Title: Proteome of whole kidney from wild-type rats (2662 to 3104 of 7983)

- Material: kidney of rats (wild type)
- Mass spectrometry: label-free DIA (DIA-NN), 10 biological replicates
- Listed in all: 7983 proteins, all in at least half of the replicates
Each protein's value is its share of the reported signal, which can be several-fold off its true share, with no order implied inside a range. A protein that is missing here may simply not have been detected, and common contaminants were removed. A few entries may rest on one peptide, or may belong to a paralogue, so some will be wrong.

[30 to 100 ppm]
- Actl6a Actin-like protein 6A
- Adsl Adenylosuccinate lyase
- Akap12 A-kinase anchor protein 12
- Ap1s1
- Araf Serine/threonine-protein kinase A-Raf
- Arfip1
- Asph Aspartyl/asparaginyl beta-hydroxylase
- Aup1 Lipid droplet-regulating VLDL assembly factor AUP1
- Bag6 Large proline-rich protein BAG6
- Bid BH3-interacting domain death agonist
- Bloc1s4 Biogenesis of lysosomal organelles complex 1 subunit 4
- Bnip3l
- Cars1 Cysteine--tRNA ligase, cytoplasmic
- Cd44 CD44 antigen
- Cert1 Ceramide transfer protein
- Cgn Cingulin
- Chd1l Chromodomain-helicase-DNA-binding protein 1-like
- Chmp1a Charged multivesicular body protein 1A
- Cirbp Cold-inducible RNA-binding protein
- Cmc1 C-x(9)-C motif containing 1
- Cnn1 Calponin-1
- Cnnm3 Metal transporter
- Coa6
- Coa7 Cytochrome c oxidase assembly factor 7
- Cope Coatomer subunit epsilon
- Coq5 2-methoxy-6-polyprenyl-1,4-benzoquinol methylase, mitochondrial
- Crp C-reactive protein
- Ctsd
- Cyb5r2 NADH-cytochrome b5 reductase 2
- Cyrib Fam49b protein
- Dennd4b DENN domain containing 4B
- Des
- Dhrs7b Dehydrogenase/reductase SDR family member 7B
- Diablo Diablo IAP-binding mitochondrial protein
- Dnajc12 DnaJ homolog subfamily C member 12
- Dnajc3 DnaJ homolog subfamily C member 3
- Dr1 Protein Dr1
- Eif2ak2 Interferon-induced, double-stranded RNA-activated protein kinase
- Eml1 Echinoderm microtubule-associated protein-like 1
- Epn1 Epsin-1
- Erh Enhancer of rudimentary homolog
- Fxyd1 Phospholemman
- Gcn1 Stalled ribosome sensor GCN1
- Ggh Gamma-glutamyl hydrolase
- Glyatl1 Glycine N-acyltransferase-like protein
- Gpm6a Neuronal membrane glycoprotein M6-a
- Gyg1 Glycogenin-1
- Hba-a3 Hemoglobin alpha, adult chain 3
- Hebp1 Heme-binding protein 1
- Iba57 Iron-sulfur cluster assembly factor IBA57, mitochondrial
- Igf2r Cation-independent mannose-6-phosphate receptor
- Igtp
- Ipo5 Importin 5
- Klhl22 Kelch-like protein 22
- Kmt2d Histone-lysine N-methyltransferase 2D
- Kng1 Kininogen-1
- Ktn1 Kinectin 1
- Lgals2 Galectin-2
- LOC100360095 Urinary protein 4
- LOC361914 RCG41520, isoform CRA_b
- Lsr Lipolysis-stimulated lipoprotein receptor
- Mark2 Serine/threonine-protein kinase MARK2
- Mbl1 Mannose-binding protein A
- Mdp1 Magnesium-dependent phosphatase 1
- Mettl18 Histidine protein methyltransferase 1 homolog
- Mettl27 Methyltransferase like 27
- Mfn2 Mitofusin-2
- Mrpl3 Large ribosomal subunit protein uL3m
- Mrpl43 Large ribosomal subunit protein mL43
- Mrpl46 Large ribosomal subunit protein mL46
- Mrpl54 Large ribosomal subunit protein mL54
- Mthfr Methylenetetrahydrofolate reductase
- Mtmr4 phosphatidylinositol-3,5-bisphosphate 3-phosphatase
- Mtr Methionine synthase
- Nenf Neudesin
- Nes Nestin
- Nhlrc3 NHL repeat containing 3
- Nphs2 Podocin
- Nrdc Nardilysin
- Ogn Mimecan
- P01835 Ig kappa chain C region, B allele
- Pabpn1 Polyadenylate-binding protein 2
- Pacs1 Phosphofurin acidic cluster sorting protein 1
- Pals1 Protein PALS1
- Pdzd11
- Pecam1 Platelet endothelial cell adhesion molecule
- Pef1 Peflin
- Pfdn4 Prefoldin subunit 4
- Pgam5 Serine/threonine-protein phosphatase PGAM5, mitochondrial
- Pnpla6 Patatin-like phospholipase domain containing 6
- Ppp1r2 Protein phosphatase inhibitor 2
- Ptpro
- Rabl6 RAB, member RAS oncogene family-like 6
- Rap1gds1 Rap1 GTPase-GDP dissociation stimulator 1
- Rars2 Probable arginine--tRNA ligase, mitochondrial
- Rheb GTP-binding protein Rheb
- Sec23ip SEC23-interacting protein
- Sec24d SEC24 homolog D, COPII coat complex component
- Sh3glb1 Endophilin-B1
- Sh3pxd2b SH3 and PX domains 2B
- Sirt3 NAD-dependent protein deacetylase
- Slc12a4 Solute carrier family 12 member 4
- Slc34a3 Sodium-dependent phosphate transport protein 2C
- Slc6a8 Sodium- and chloride-dependent creatine transporter 1
- Slc9a1 Sodium/hydrogen exchanger 1
- Smu1 WD40 repeat-containing protein SMU1
- Snx4 Sorting nexin 4
- Spag9 C-Jun-amino-terminal kinase-interacting protein 4
- Stam Signal transducing adaptor molecule
- Stard10 START domain-containing protein 10
- Stx4 Syntaxin-4
- Tbcb Tubulin-folding cofactor B
- Tdrd7 Tudor domain-containing protein 7
- Tmem11 Transmembrane protein 11, mitochondrial
- Tns3 Tensin 3
- Tpk1 Thiamine pyrophosphokinase
- Trappc11 Trafficking protein particle complex subunit 11
- Trappc6b Trafficking protein particle complex subunit 6B
- Trappc8 Trafficking protein particle complex subunit 8
- Ubr1 E3 ubiquitin-protein ligase
- Washc4 WASH complex subunit 4
- Wdr37 WD repeat-containing protein 37
- Znrd2 Zinc ribbon domain containing 2

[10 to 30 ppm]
- Aak1 AP2-associated protein kinase 1
- Abca8a ATP-binding cassette, subfamily A (ABC1), member 8a
- Abcc4 ATP-binding cassette subfamily C member 4
- Acaa1a 3-ketoacyl-CoA thiolase A, peroxisomal
- Acbd4 Acyl-CoA-binding domain-containing protein 4
- Acp5 Tartrate-resistant acid phosphatase type 5
- Afg1l AFG1-like ATPase
- Agfg1 Arf-GAP domain and FG repeat-containing protein 1
- Agk Acylglycerol kinase, mitochondrial
- Agpat5
- Akap1 A-kinase anchor protein 1, mitochondrial
- Ampd2 AMP deaminase 2
- Aoc3 Amine oxidase [copper-containing] 3
- Ap2a2 AP-2 complex subunit alpha-2
- Ap3m1
- Apcs Serum amyloid P-component
- Aqr
- Arhgap18 Rho GTPase-activating protein 18
- Arl15 ADP-ribosylation factor-like protein 15
- Arl2 ADP-ribosylation factor-like protein 2
- Armc10 Armadillo repeat-containing protein 10
- Atp11c Phospholipid-transporting ATPase
- Atp1a2 Sodium/potassium-transporting ATPase subunit alpha-2
- Atp1b3 Sodium/potassium-transporting ATPase subunit beta-3
- Atp6v0c V-type proton ATPase 16 kDa proteolipid subunit c
- Atxn10 Ataxin-10
- Atxn2 Ataxin 2
- Azgp1 Zinc-alpha-2-glycoprotein
- Baz1b
- Bin2 Bridging integrator 2
- Bloc1s3 Biogenesis of lysosome-related organelles complex 1 subunit 3
- C1r Complement C1r subcomponent
- C2cd2l RCG58016
- C5h1orf50 Similar to human chromosome 1 open reading frame 50
- Cars2 Probable cysteine--tRNA ligase, mitochondrial
- Ccdc124 Coiled-coil domain containing 124
- Ccdc51 Mitochondrial potassium channel
- Ccdc91 Coiled-coil domain-containing protein 91
- Cd200 OX-2 membrane glycoprotein
- Cd74 H-2 class II histocompatibility antigen gamma chain
- Cd82 CD82 antigen
- Cd99l2 CD99 antigen-like protein 2
- Cdc42bpg non-specific serine/threonine protein kinase
- Cdh6 Cadherin-6
- Celf1 CUGBP Elav-like family member 1
- Cenpv Centromere protein V
- Ces2h Carboxylic ester hydrolase
- Cgref1 Cell growth regulator with EF hand domain protein 1
- Chd4 Chromodomain-helicase-DNA-binding protein 4
- Ckap5 Cytoskeleton-associated protein 5
- Cldn10 Claudin 10
- Clip2 CAP-GLY domain containing linker protein 2
- Clptm1
- Cnot1 CCR4-NOT transcription complex, subunit 1
- Cnrip1 CB1 cannabinoid receptor-interacting protein 1
- Col11a1 Collagen alpha-1(XI) chain
- Col15a1 Collagen type XV alpha 1 chain
- Commd7 COMM domain containing 7
- Commd9 COMM domain containing 9
- Copg2 Coatomer subunit gamma
- Coq10b Coenzyme Q-binding protein COQ10 homolog B, mitochondrial
- Coq7 NADPH-dependent 3-demethoxyubiquinone 3-hydroxylase, mitochondrial
- Cox16 Cytochrome c oxidase assembly protein COX16 homolog, mitochondrial
- Cpd Carboxypeptidase D
- Cpox Oxygen-dependent coproporphyrinogen-III oxidase, mitochondrial
- Cryzl1 Crystallin zeta like 1
- Ctnnbl1 Beta-catenin-like protein 1
- Cul2 Cullin 2
- Cuta Protein CutA
- Cyp2d1 Cytochrome P450 2D1
- Ddo D-aspartate oxidase
- Ddx42 ATP-dependent RNA helicase DDX42
- Dennd10 DENN domain containing 10
- Dhcr7 7-dehydrocholesterol reductase
- Dhrs1 Dehydrogenase/reductase SDR family member 1
- Diaph2 Diaphanous-related formin 2
- Dis3l2 DIS3-like exonuclease 2
- Dnajc5 DnaJ homolog subfamily C member 5
- Dnph1 5-hydroxymethyl-dUMP N-hydrolase
- Dock5 Dedicator of cytokinesis 5
- Dsc2 Desmocollin 2
- Dst Dystonin
- Dus3l tRNA-dihydrouridine(47) synthase [NAD(P)(+)]-like
- Dysf Dysferlin
- Ebna1bp2 EBNA1 binding protein 2
- Efl1 Elongation factor-like GTPase 1
- Efnb1 Ephrin-B1
- Efr3a Protein EFR3 homolog A
- Eng Endoglin
- Enpp1 Ectonucleotide pyrophosphatase/phosphodiesterase family member 1
- Epg5 Ectopic P-granules 5 autophagy tethering factor
- Erap1 Endoplasmic reticulum aminopeptidase 1
- Exoc3l2 Exocyst complex component 3-like 2
- Exoc8 Exocyst complex component 8
- Fam114a2 Family with sequence similarity 114, member A2
- Fam91a1 Fam91a1 protein
- Fam98c Family with sequence similarity 98, member C
- Fdx1 Adrenodoxin, mitochondrial
- Fkbp8 Peptidyl-prolyl cis-trans isomerase FKBP8
- Fnbp1l Formin-binding protein 1-like
- Foxred1 FAD-dependent oxidoreductase domain-containing protein 1
- Gba1 Glucosylceramidase
- Gbf1 Golgi brefeldin A resistant guanine nucleotide exchange factor 1
- Gga1 Golgi associated, gamma adaptin ear containing, ARF binding protein 1
- Ghitm Growth hormone-inducible transmembrane protein
- Gigyf2 GRB10 interacting GYF protein 2
- Glmp Glycosylated lysosomal membrane protein
- Gnaq Guanine nucleotide-binding protein G(q) subunit alpha
- Golga7 Golgin subfamily A member 7
- Gosr1 Golgi SNAP receptor complex member 1
- Gosr2 Golgi SNAP receptor complex member 2
- Gpc4 Glypican 4
- Grsf1 G-rich sequence factor 1
- Gsdme Gasdermin E
- Hcfc1 Host cell factor 1
- Herc4 Probable E3 ubiquitin-protein ligase HERC4
- Hm13
- Hnrnpdl Heterogeneous nuclear ribonucleoprotein D-like
- Hnrnph1 Heterogeneous nuclear ribonucleoprotein H
- Hspa12b Heat shock protein family A (Hsp70) member 12B
- Icam2 Intercellular adhesion molecule 2
- Ilf2 Interleukin enhancer-binding factor 2
- Ipo7 Importin 7
- Irf3 Interferon regulatory factor 3
- Isy1 Pre-mRNA-splicing factor ISY1 homolog
- Itih5 Inter-alpha-trypsin inhibitor heavy chain 5
- Itpr1 Inositol 1,4,5-trisphosphate-gated calcium channel ITPR1
- Itsn2 Intersectin 2
- Kank3 Ankyrin repeat domain 47 (Predicted)
- Kdm6a [histone H3]-trimethyl-L-lysine(27) demethylase
- Klc2 Kinesin light chain
- Kpna6 Importin subunit alpha
- Lama2 Laminin subunit alpha 2
- Litaf Lipopolysaccharide-induced tumor necrosis factor-alpha factor homolog
- Lman2l Lectin, mannose-binding 2-like
- Lnpep Leucyl-cystinyl aminopeptidase
- Lpgat1 Lysophosphatidylglycerol acyltransferase 1
- Lratd2 LRAT domain containing 2
- Ly6c Ly6-C antigen
- Lyrm7 Complex III assembly factor LYRM7
- Lzic Protein LZIC
- M0R7M5
- Man2c1 Alpha-mannosidase 2C1
- Map1 T-kininogen 1
- Map1lc3a Microtubule-associated protein 1 light chain 3 alpha
- Map1lc3b Microtubule-associated protein 1 light chain 3 beta
- Map4k4 non-specific serine/threonine protein kinase
- Mapkap1 Target of rapamycin complex 2 subunit MAPKAP1
- Mapkapk2
- Marc1
- Marcksl1 MARCKS-related protein
- Mbnl1 Muscleblind-like splicing regulator 1
- Mecp2 Methyl-CpG-binding protein 2
- Mia2 MIA SH3 domain ER export factor 2
- Mms19 MMS19 nucleotide excision repair protein
- Mpv17l
- Mrpl10 Large ribosomal subunit protein uL10m
- Mrpl18
- Mrpl40 Large ribosomal subunit protein mL40
- Mrpl41 Large ribosomal subunit protein mL41
- Mrpl53 Large ribosomal subunit protein mL53
- Mrpl57
- Mrps11 Mitochondrial ribosomal protein S11
- Mrps15 Small ribosomal subunit protein uS15m
- Mrps25 Small ribosomal subunit protein mS25
- Mrps31 Small ribosomal subunit protein mS31
- Msrb3 Peptide-methionine (R)-S-oxide reductase
- Mtap S-methyl-5'-thioadenosine phosphorylase
- Mthfd1l Monofunctional C1-tetrahydrofolate synthase, mitochondrial
- Mthfs
- Mtm1 Myotubularin
- Mybbp1a Myb-binding protein 1A
- Myg1 MYG1 exonuclease
- Myh2 Myosin-2
- Mylk3/Mylk2 Myosin light chain kinase 3
- Myo9b Unconventional myosin-IXb
- Myof Myoferlin
- Naa10 N-terminal amino-acid N(alpha)-acetyltransferase NatA
- Naa50 N-alpha-acetyltransferase 50
- Nars2 asparagine--tRNA ligase
- Nat8f5 N-acetyltransferase 8 (GCN5-related) family member 5
- Ncbp1 Nuclear cap-binding protein subunit 1
- Ncf1 Neutrophil cytosolic factor 1
- Ndufaf2 NADH:ubiquinone oxidoreductase complex assembly factor 2
- Ndufaf5 Arginine-hydroxylase NDUFAF5, mitochondrial
- Nmnat3 Nicotinamide-nucleotide adenylyltransferase
- Nploc4 Nuclear protein localization protein 4 homolog
- Nt5c3a
- Nudt8
- Numb Protein numb homolog
- Nup54 Nuclear pore complex protein Nup54
- Nup88 Nuclear pore complex protein Nup88
- Olfml3 Olfactomedin-like protein 3
- Osbpl1a Oxysterol-binding protein-related protein 1
- Oscp1 Protein OSCP1
- Ostc Oligosaccharyltransferase complex subunit OSTC
- Otud4 ubiquitinyl hydrolase 1
- P32822 Trypsin V-B
- Papola Poly(A) polymerase
- Pard6b Par-6 family cell polarity regulator beta
- Pcyox1 Prenylcysteine oxidase 1
- Pex1 Peroxisomal ATPase PEX1
- Pgam2 Phosphoglycerate mutase 2
- Phyhipl Phytanoyl-CoA hydroxylase-interacting protein-like
- Pik3ap1 Phosphoinositide-3-kinase adaptor protein 1
- Pisd Phosphatidylserine decarboxylase proenzyme, mitochondrial
- Plcb1 1-phosphatidylinositol 4,5-bisphosphate phosphodiesterase beta-1
- Plekha5 Pleckstrin homology domain containing A5
- Plekhg3 Pleckstrin homology and RhoGEF domain containing G3
- Plet1 Placenta-expressed transcript 1 protein
- Plscr3 Phospholipid scramblase 3
- Pnn Pinin
- Postn Periostin
- Ppox Amine oxidase
- Prkaa2 5'-AMP-activated protein kinase catalytic subunit alpha-2
- Prkcd Protein kinase C delta type
- Prpf40a Pre-mRNA-processing factor 40 homolog A
- Prpsap2 Phosphoribosyl pyrophosphate synthase-associated protein 2
- Ptgs1 Prostaglandin G/H synthase 1
- Ptpn23 Tyrosine-protein phosphatase non-receptor type 23
- Ptpra Receptor-type tyrosine-protein phosphatase alpha
- Ptprk Receptor-type tyrosine-protein phosphatase kappa
- Pvalb Parvalbumin alpha
- Qki KH domain-containing RNA-binding protein QKI
- Qrsl1 Glutamyl-tRNA(Gln) amidotransferase subunit A, mitochondrial
- Rab29 Ras-related protein Rab-7L1
- Rabep2 Rab GTPase-binding effector protein 2
- Rabggta Geranylgeranyl transferase type-2 subunit alpha
- Rarres2 Retinoic acid receptor responder protein 2
- Rbm17 Splicing factor 45
- Rbpms2 RNA binding protein, mRNA processing factor 2
- Rcn1 Reticulocalbin-1
- Rdh13 NADP-retinol dehydrogenase
- Rhot2 Mitochondrial Rho GTPase 2
- Rnmt mRNA cap guanine-N(7) methyltransferase
- Rogdi Protein rogdi homolog
- RT1-Bb Rano class II histocompatibility antigen, B-1 beta chain
- S100a13
- Sars2 Serine--tRNA ligase, mitochondrial
- Scyl1 N-terminal kinase-like protein
- Scyl2 SCY1-like protein 2
- Sdf2l1 Stromal cell-derived factor 2-like 1
- Sdhaf3 Succinate dehydrogenase assembly factor 3, mitochondrial
- Sec24b SEC24 homolog B, COPII coat complex component
- Selenot Thioredoxin reductase-like selenoprotein T
- Sema4b Semaphorin 4B
- Sf1 Splicing factor 1
- Sf3a2 Splicing factor 3A subunit 2
- Sf3b5 Splicing factor 3B subunit 5
- Sh3gl2 Endophilin-A1
- Shroom2 Shroom family member 2
- Sirpa Tyrosine-protein phosphatase non-receptor type substrate 1
- Sirt5 NAD-dependent protein deacylase sirtuin-5, mitochondrial
- Skic2 SKI2 subunit of superkiller complex
- Slc12a2 Solute carrier family 12 member 2
- Slc12a9 Solute carrier family 12 member 9
- Slc15a1 Solute carrier family 15 member 1
- Slc16a10 Monocarboxylate transporter 10
- Slc17a1 Sodium-dependent phosphate transport protein 1
- Slc22a22 Solute carrier family 22 member 22
- Slc25a31 ADP/ATP translocase
- Slc25a51 Mitochondrial nicotinamide adenine dinucleotide transporter SLC25A51
- Slc2a1 Solute carrier family 2, facilitated glucose transporter member 1
- Smap2 Smap2 protein
- Smpdl3b Acid sphingomyelinase-like phosphodiesterase
- Snapin SNARE-associated protein Snapin
- Snrpc U1 small nuclear ribonucleoprotein C
- Snrpf Small nuclear ribonucleoprotein F
- Snx8 Sorting nexin-8
- Sorl1 Sortilin-related receptor
- Spg7 Mitochondrial inner membrane m-AAA protease component paraplegin
- Sphk2
- Spp1 Osteopontin
- Srm Spermidine synthase
- Srp14 Signal recognition particle 14 kDa protein
- Srpra Signal recognition particle receptor subunit alpha
- Srsf4 Serine and arginine rich splicing factor 4
- Ssrp1 FACT complex subunit SSRP1
- Stau1 Double-stranded RNA-binding protein Staufen homolog 1
- Stim1 Stromal interaction molecule 1
- Stk39 STE20/SPS1-related proline-alanine-rich protein kinase
- Strn3 Striatin-3
- Sts Steryl-sulfatase
- Tango2 Transport and golgi organization 2 homolog
- Tcof1 Treacle ribosome biogenesis factor 1
- Terf2ip Telomeric repeat-binding factor 2-interacting protein 1
- Them7 Thioesterase superfamily member 7
- Thtpa Thiamine-triphosphatase
- Tm9sf1 Transmembrane 9 superfamily member 1
- Tmed2 Transmembrane emp24 domain-containing protein 2
- Tmem109 Voltage-gated monoatomic cation channel TMEM109
- Tmx3 Protein disulfide-isomerase TMX3
- Tmx4 Thioredoxin-related transmembrane protein 4
- Tns2 Tensin 2
- Tom1l2 Target of myb1 like 2 membrane trafficking protein
- Top2a DNA topoisomerase 2-alpha
- Trappc4 Trafficking protein particle complex subunit 4
- Trim25 E3 ubiquitin/ISG15 ligase TRIM25
- Tspan8 Tetraspanin
- Ttc21b Tetratricopeptide repeat protein 21B
- Tubb1 Tubulin beta chain
- Tubb2b Tubulin beta-2B chain
- Tyw1
- Ube4a Ubiquitin conjugation factor E4 A
- Ube4b Ubiquitin conjugation factor E4
- Ublcp1 Ubiquitin-like domain-containing CTD phosphatase 1
- Ugt1a7 UDP-glucuronosyltransferase 1A7
- Uqcc2 Ubiquinol-cytochrome-c reductase complex assembly factor 2
- Usp15 Ubiquitin carboxyl-terminal hydrolase 15
- Usp8 Ubiquitin carboxyl-terminal hydrolase 8
- Utp18 UTP18 small subunit processome component
- Vac14 Protein VAC14 homolog
- Vars2 Valine--tRNA ligase, mitochondrial
- Vasp Vasodilator-stimulated phosphoprotein
- Washc2c WASH complex subunit 2C
- Wdfy1 WD repeat and FYVE domain-containing protein 1
- Wdfy3 WD repeat and FYVE domain-containing protein 3
- Wdr45b WD repeat domain phosphoinositide-interacting protein 3
- Xrcc5 X-ray repair cross-complementing protein 5
- Zwint Outer kinetochore KNL1 complex subunit ZWINT